## RAC1 (Ras-related C3 botulinum toxin substrate 1) in Homo sapiens [P63000] (entries 1 to 253 of 1012)

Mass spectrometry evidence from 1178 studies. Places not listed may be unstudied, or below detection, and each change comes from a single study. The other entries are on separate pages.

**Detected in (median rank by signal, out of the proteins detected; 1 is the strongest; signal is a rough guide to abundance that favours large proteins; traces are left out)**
• Purkinje cells [rank 50 of 3400 (1 study)]
• CD4+ T cells [rank 89 of 7700 (3 studies, 32 to 140)]
• temporal cortex [rank 78 of 4800 (2 studies, 77 to 79)]
• LX-2 cells [rank 110 of 7300 (2 studies, 98 to 130)]
• monocyte-derived macrophages [rank 110 of 5800 (4 studies, 48 to 150)]
• iPSC-derived macrophages [rank 110 of 5300 (3 studies, 37 to 380)]
• thoracic aorta [rank 140 of 6800 (1 study)]
• gastric tumor tissue immune cells [rank 70 of 1600 (1 study)]
• HFE145 cells [rank 88 of 2400 (1 study)]
• gingival fibroblasts (Homo sapiens with Human alphaherpesvirus 1) [rank 130 of 5200 (1 study)]
• transplanted colon organoids [rank 140 of 4700 (1 study)]
• HEL cells [rank 150 of 5500 (1 study)]
• iPSC-derived dopaminergic neurons [rank 200 of 8800 (1 study)]
• glioma stem cells [rank 180 of 7000 (3 studies, 180 to 650)]
• dentate gyrus [rank 160 of 4900 (1 study)]
• cerebral cortex [rank 180 of 5500 (4 studies, 120 to 710)]
• blood neutrophils [rank 150 of 3900 (8 studies, middle half 92 to 620)]
• white matter [rank 120 of 2600 (5 studies, 100 to 880)]
• exocrine pancreas [rank 200 of 6700 (1 study)]
• colon goblet cells [rank 210 of 6800 (1 study)]
• iPSC-derived astrocytes [rank 220 of 6900 (3 studies, 200 to 550)]
• iPSC-derived endothelial cells [rank 220 of 6700 (1 study)]
• colon organoids [rank 240 of 7500 (1 study)]
• LGG275 astrocytoma cells [rank 200 of 5300 (1 study)]
• articular chondrocytes [rank 240 of 7200 (1 study)]
• astrocytes [rank 180 of 4000 (3 studies, 110 to 1600)]
• brain microvascular endothelial cells [rank 200 of 4900 (5 studies, 170 to 260)]
• colorectal adenoma [rank 210 of 5200 (2 studies, 120 to 290)]
• lung adenocarcinoma [rank 200 of 4800 (2 studies, 66 to 340)]
• 2-cell embryo [rank 230 of 6100 (1 study)]
• ReN-derived astrocytes [rank 140 of 2300 (1 study)]
• Merkel cell carcinoma xenograft tumor (Homo sapiens with Mus musculus) [rank 310 of 11000 (1 study)]
• LOUCY cells [rank 180 of 3600 (1 study)]
• substantia nigra [rank 210 of 4800 (3 studies, 160 to 380)]
• skin tumor [rank 250 of 6500 (1 study)]
• high-grade glioma [rank 210 of 4600 (1 study)]
• H441 cells [rank 280 of 7600 (3 studies, 200 to 370)]
• induced hepatocytes [rank 250 of 5900 (1 study)]
• middle temporal gyrus [rank 180 of 3200 (1 study)]
• glomeruli [rank 190 of 3400 (2 studies, 110 to 280)]
• cholangiocytes [rank 280 of 7500 (1 study)]
• HSB-2 cells [rank 190 of 3300 (1 study)]
• brainstem [rank 210 of 4000 (1 study)]
• monocyte-derived mature dendritic cells [rank 210 of 3900 (1 study)]
• olfactory mucosa [rank 200 of 3300 (1 study)]
• temporal lobe [rank 210 of 3800 (1 study)]
• iPSC-derived microglia [rank 270 of 6500 (3 studies, 120 to 710)]
• SNU-387 cells [rank 270 of 6300 (2 studies, 110 to 430)]
• blood outgrowth endothelial cells [rank 320 of 8300 (1 study)]
• KARPAS-45 cells [rank 200 of 3400 (1 study)]
• sensorimotor cortex [rank 200 of 3200 (1 study)]
• oral squamous cell carcinoma [rank 240 of 4600 (1 study)]
• prostate [rank 240 of 4700 (2 studies, 240 to 250)]
• DU145 cells [rank 280 of 6200 (2 studies, 220 to 350)]
• SCC-25 cells [rank 210 of 3300 (1 study)]
• MKN45 cells [rank 180 of 2400 (1 study)]
• bile [rank 160 of 2000 (2 studies, 160 to 170)]
• monocyte-derived mature dendritic cells (Homo sapiens with Human alphaherpesvirus 2) [rank 230 of 3900 (1 study)]
• mature monocyte-derived dendritic cells (Homo sapiens with human herpesvirus 2) [rank 230 of 3800 (1 study)]
• skin organoid epidermis [rank 310 of 7100 (1 study)]
• monocyte-derived mature dendritic cells (Homo sapiens with Human alphaherpesvirus 1) [rank 230 of 3900 (1 study)]
• liver endothelial cells [rank 340 of 8400 (1 study)]
• semen [rank 160 of 1800 (1 study)]
• lung endothelial cells [rank 350 of 8500 (1 study)]
• blood [rank 180 of 2200 (2 studies, 82 to 270)]
• differentiated SH-SY5Y cells [rank 140 of 1300 (1 study)]
• aortic endothelial cells [rank 350 of 8600 (1 study)]
• PSN1 cells [rank 360 of 8900 (1 study)]
• lentoid bodies [rank 360 of 8700 (1 study)]
• infected red blood cells (Plasmodium falciparum with Homo sapiens) [rank 170 of 1900 (1 study)]
• germinal vesicle oocytes [rank 300 of 6000 (1 study)]
• frontal cortex [rank 240 of 3700 (5 studies, 100 to 440)]
• kidney endothelial cells [rank 360 of 8500 (1 study)]
• ALL-SIL cells [rank 220 of 3300 (1 study)]
• low-grade serous ovarian carcinoma cell lines [rank 290 of 5500 (1 study)]
• brain endothelial cells [rank 360 of 8500 (1 study)]
• medulloblastoma tumor [rank 360 of 8300 (1 study)]
• H460 cells [rank 320 of 6500 (1 study)]
• platelets [rank 230 of 3300 (6 studies, 38 to 530)]
• midbrain organoids [rank 320 of 6300 (1 study)]
• mature monocyte-derived dendritic cells [rank 250 of 3800 (1 study)]
• ovarian tumor [rank 360 of 8100 (2 studies, 260 to 470)]
• cardiac endothelial cells [rank 370 of 8400 (1 study)]
• tumor [rank 320 of 6200 (1 study)]
• induced neurons [rank 310 of 5900 (5 studies, 160 to 1900)]
• gastric tumor stroma [rank 160 of 1500 (1 study)]
• NCI-H660 cells [rank 400 of 9500 (1 study)]
• HUVEC [rank 330 of 6500 (5 studies, 150 to 610)]
• MDA-MB-415 cells [rank 260 of 4000 (1 study)]
• AGS cells [rank 300 of 5300 (3 studies, 290 to 550)]
• PEER cells [rank 250 of 3400 (1 study)]
• differentiated neural progenitor cells [rank 330 of 5900 (1 study)]
• Panc-1 cells [rank 350 of 6600 (5 studies, 280 to 550)]
• brain organoids (Homo sapiens with Oropouche virus) [rank 320 of 5200 (1 study)]
• MOLT-16 cells [rank 250 of 3400 (1 study)]
• skeletal muscle organoids [rank 130 of 920 (1 study)]
• CCRF-CEM cells [rank 270 of 3600 (1 study)]
• keratinocytes [rank 300 of 4200 (3 studies, 220 to 1200)]
• HCC1937 cells [rank 290 of 4100 (1 study)]
• IMR-32 cells [rank 260 of 3200 (1 study)]
• urinary bladder [rank 310 of 4600 (1 study)]
• patient-derived glioblastoma cells [rank 300 of 4100 (1 study)]
• colorectal tumor [rank 420 of 8000 (2 studies, 250 to 590)]
• AC16 cells [rank 380 of 6500 (2 studies, 300 to 460)]
• SK-N-BE(2)-C cells [rank 320 of 4700 (1 study)]
• PEO1 cells [rank 380 of 6300 (1 study)]
• HSC-6 cells [rank 270 of 3200 (1 study)]
• CA1 region of hippocampus [rank 350 of 5300 (1 study)]
• HFF-1 cells [rank 370 of 6000 (2 studies, 330 to 410)]
• neuroblastoma cells [rank 230 of 2300 (2 studies, 110 to 350)]
• HPB-ALL cells [rank 270 of 3200 (1 study)]
• ARPE-19 cells [rank 390 of 6600 (2 studies, 170 to 620)]
• mature monocyte-derived dendritic cells (Homo sapiens with human herpesvirus 1) [rank 300 of 3800 (1 study)]
• occipital cortex [rank 300 of 3800 (1 study)]
• Hs 578T cells [rank 370 of 5800 (1 study)]
• BE(2)-C cells [rank 360 of 5400 (2 studies, 320 to 410)]
• BJ-5ta cells [rank 400 of 6400 (1 study)]
• EBC-1 cells [rank 420 of 7100 (1 study)]
• MV4-11 cells [rank 400 of 6300 (6 studies, 98 to 1500)]
• RPTEC/TERT1 cells [rank 290 of 3300 (2 studies, 250 to 330)]
• Huh7 cells [rank 420 of 7000 (12 studies, middle half 320 to 1000)]
• A549-ACE2 cells (Homo sapiens with Severe acute respiratory syndrome-related coronavirus) [rank 380 of 5700 (1 study)]
• EGI-1 cells [rank 390 of 5800 (1 study)]
• entorhinal cortex [rank 350 of 4800 (1 study)]
• HD-MB03 cells [rank 340 of 4300 (2 studies, 260 to 410)]
• tonsil [rank 310 of 3600 (2 studies, 230 to 390)]
• perirhinal cortex [rank 360 of 4900 (1 study)]
• iPSC-derived cortical neurons [rank 380 of 5500 (2 studies, 270 to 500)]
• olfactory bulb [rank 300 of 3300 (1 study)]
• SUP-T1 cells [rank 290 of 3100 (1 study)]
• trigeminal ganglion [rank 250 of 2300 (1 study)]
• brain [rank 360 of 4700 (5 studies, 32 to 450)]
• pancreatic islets [rank 400 of 5800 (2 studies, 170 to 630)]
• KM12 cells [rank 430 of 6700 (1 study)]
• KGN cells [rank 360 of 4600 (2 studies, 250 to 470)]
• tumor-associated macrophages [rank 360 of 4700 (2 studies, 250 to 480)]
• Ramos cells [rank 400 of 5500 (4 studies, 320 to 710)]
• blastocyst [rank 400 of 5800 (1 study)]
• intestinal organoid monolayers (Homo sapiens with microbial community) [rank 430 of 6300 (1 study)]
• ovary [rank 330 of 3600 (2 studies, 280 to 370)]
• valve interstitial cells [rank 480 of 7600 (1 study)]
• hippocampus [rank 360 of 4200 (3 studies, 130 to 380)]
• neural stem cells [rank 500 of 8400 (2 studies, 270 to 740)]
• endothelial colony forming cells [rank 500 of 8300 (1 study)]
• MelJuSo cells [rank 450 of 6700 (1 study)]
• motor cortex [rank 310 of 3000 (1 study)]
• lung tumor [rank 450 of 6600 (3 studies, 180 to 2100)]
• OECM-1 cells [rank 460 of 6700 (1 study)]
• seminal plasma [rank 160 of 780 (1 study)]
• A549 cells (Homo sapiens with Influenza A virus) [rank 520 of 8600 (3 studies, 280 to 1100)]
• intermediate monocytes [rank 360 of 4100 (1 study)]
• pheochromocytoma cells [rank 340 of 3600 (1 study)]
• iPSC-derived midbrain progenitor cells [rank 470 of 6700 (1 study)]
• BT40 cells [rank 390 of 4600 (1 study)]
• meibomian gland carcinoma cells [rank 360 of 3800 (1 study)]
• CuFi-5 cells [rank 350 of 3700 (1 study)]
• cerebral organoids [rank 460 of 6100 (5 studies, 180 to 1400)]
• infrarenal aorta [rank 280 of 2300 (1 study)]
• myotubes [rank 360 of 3700 (2 studies, 280 to 430)]
• trophectoderm-like cells [rank 550 of 8600 (1 study)]
• SW1463 cells [rank 550 of 8600 (1 study)]
• tumor interstitial fluid [rank 280 of 2200 (1 study)]
• dorsolateral prefrontal cortex [rank 320 of 2800 (1 study)]
• iPSC-derived midbrain dopaminergic neurons [rank 490 of 6800 (2 studies, 59 to 930)]
• H1299 cells [rank 510 of 7300 (3 studies, 350 to 2700)]
• ECRF24 cells [rank 350 of 3300 (1 study)]
• HUVEC-CS cells [rank 460 of 5900 (1 study)]
• pluripotent stem cells [rank 450 of 5600 (1 study)]
• hTERT-BJ-5ta fibroblasts [rank 290 of 2300 (1 study)]
• SK-N-SH cells (Homo sapiens with Severe acute respiratory syndrome coronavirus 2) [rank 410 of 4600 (1 study)]
• P12-ICHIKAWA cells [rank 350 of 3300 (1 study)]
• U-87 MG cells [rank 440 of 5200 (4 studies, 280 to 950)]
• ES-2 cells [rank 420 of 4800 (1 study)]
• bone marrow stromal cells [rank 320 of 2800 (2 studies, 210 to 440)]
• SK-N-BE(2) cells [rank 500 of 6800 (2 studies, 83 to 920)]
• medulla oblongata [rank 330 of 2900 (1 study)]
• placental villi (Homo sapiens with Zika virus) [rank 350 of 3200 (1 study)]
• HFF-1 cells (Homo sapiens with Monkeypox virus) [rank 340 of 3000 (1 study)]
• intracellular in epithelial cells (Pseudomonas aeruginosa with Homo sapiens) [rank 400 of 4200 (1 study)]
• neural progenitor cells [rank 540 of 7500 (2 studies, 340 to 730)]
• pancreas [rank 420 of 4500 (3 studies, 140 to 590)]
• NUGC-4 cells [rank 300 of 2300 (1 study)]
• RCC4 cells [rank 500 of 6300 (1 study)]
• BT-474 cells [rank 480 of 5800 (4 studies, 240 to 1400)]
• Ewing sarcoma cells [rank 540 of 7300 (1 study)]
• brainstem organoids [rank 350 of 3000 (1 study)]
• A375R cells [rank 480 of 5600 (1 study)]
• colon [rank 420 of 4400 (3 studies, 180 to 1000)]
• pancreatic cancer cells [rank 540 of 7000 (2 studies, 480 to 590)]
• aortic valve [rank 400 of 3800 (1 study)]
• cardiac fibroblasts [rank 360 of 3200 (2 studies, 270 to 460)]
• U2OS cells [rank 520 of 6600 (11 studies, middle half 260 to 920)]
• DKFZ-BT40 cells [rank 480 of 5600 (1 study)]
• SK-HEP-1 cells [rank 390 of 3600 (1 study)]
• parietal cortex [rank 390 of 3700 (1 study)]
• gingival epithelial cells [rank 220 of 1100 (1 study)]
• MD55A3 cells [rank 570 of 7700 (1 study)]
• PC-3 and PC-3M cells [rank 330 of 2600 (1 study)]
• teratoma [rank 380 of 3400 (1 study)]
• prostate cancer cells [rank 600 of 8400 (2 studies, 370 to 840)]
• induced pluripotent stem cells [rank 560 of 7300 (15 studies, middle half 460 to 740)]
• HT-29 cells [rank 560 of 7100 (6 studies, 460 to 1500)]
• MEG-01 cells [rank 570 of 7300 (2 studies, 330 to 800)]
• hepatic progenitor cells [rank 380 of 3400 (1 study)]
• placental villi [rank 380 of 3200 (1 study)]
• cerebellum [rank 390 of 3500 (4 studies, 230 to 930)]
• hepatocyte-like cells [rank 380 of 3300 (1 study)]
• A-498 cells [rank 380 of 3300 (1 study)]
• MOLM-13 cells [rank 510 of 5800 (3 studies, 480 to 2000)]
• medulloblastoma [rank 590 of 7700 (2 studies, 340 to 840)]
• NLF cells [rank 400 of 3600 (1 study)]
• gastric tumor tissue [rank 260 of 1500 (1 study)]
• 3D bone model [rank 390 of 3300 (1 study)]
• 22Rv1 cells [rank 480 of 4900 (7 studies, 340 to 1200)]
• LUHMES cells [rank 480 of 4700 (2 studies, 370 to 580)]
• H292 cells [rank 290 of 1700 (1 study)]
• SNU-423 cells [rank 570 of 6600 (1 study)]
• breast [rank 460 of 4200 (4 studies, 370 to 720)]
• dermal fibroblasts [rank 540 of 5700 (9 studies, middle half 320 to 600)]
• A549 cells [rank 580 of 6700 (22 studies, middle half 340 to 1000)]
• JSQ-3 cells [rank 410 of 3300 (1 study)]
• prostate cancer organoids [rank 600 of 7100 (1 study)]
• paraganglioma [rank 420 of 3500 (1 study)]
• olfactory neuroepithelial cells [rank 390 of 2900 (1 study)]
• LNCaP cells [rank 560 of 6000 (7 studies, 330 to 1400)]
• LP-1 cells [rank 650 of 8100 (1 study)]
• patient-derived tumoroids [rank 600 of 6600 (1 study)]
• retina [rank 470 of 4100 (2 studies, 270 to 660)]
• RPE1 cells [rank 390 of 2900 (3 studies, 300 to 740)]
• H4 cells [rank 530 of 5100 (1 study)]
• ACHN cells [rank 430 of 3400 (1 study)]
• lens capsule [rank 190 of 680 (2 studies, 190 to 200)]
• rectal cancer [rank 470 of 4000 (1 study)]
• mammary xenograft tumor (Homo sapiens with Mus musculus) [rank 670 of 8100 (1 study)]
• Caki-2 cells [rank 420 of 3300 (1 study)]
• VCaP cells [rank 590 of 6300 (2 studies, 520 to 650)]
• HEK293 Flp-In cells [rank 680 of 8400 (1 study)]
• MCF10A cells [rank 580 of 6000 (8 studies, middle half 380 to 810)]
• PC-3 cells [rank 570 of 5800 (8 studies, middle half 340 to 690)]
• Calu-3 cells [rank 650 of 7400 (2 studies, 350 to 950)]
• EA.hy926 cells [rank 670 of 7900 (2 studies, 270 to 1100)]
• SQ20B cells [rank 430 of 3200 (1 study)]
• MDA-MB-231 cells [rank 530 of 4900 (25 studies, middle half 300 to 1400)]
• QBI-293 cells [rank 640 of 7000 (1 study)]
• umbilical vein endothelial cells [rank 560 of 5400 (5 studies, 460 to 930)]
• intrahepatic cholangiocarcinoma cell lines [rank 400 of 2700 (1 study)]
• cultured cancer cells [rank 700 of 8300 (1 study)]
• SH-SY5Y cells [rank 650 of 7100 (13 studies, middle half 470 to 810)]
• dermis [rank 330 of 1800 (2 studies, 240 to 420)]
• Jurkat cells [rank 600 of 5900 (16 studies, middle half 340 to 1100)]
• fibroblasts [rank 640 of 6800 (5 studies, 260 to 1900)]
• sural nerve [rank 240 of 920 (1 study)]
• adrenal gland [rank 620 of 6300 (3 studies, 410 to 1300)]